# Glycine max Defensin-like protein (Q07502)

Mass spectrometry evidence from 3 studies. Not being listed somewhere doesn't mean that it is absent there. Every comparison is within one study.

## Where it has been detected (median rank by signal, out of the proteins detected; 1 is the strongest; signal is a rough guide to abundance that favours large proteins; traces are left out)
tofu  rank 510 of 1300 (1 study)
alternative protein food  rank 970 of 4300 (1 study)
seed  rank 1000 of 3500 (1 study)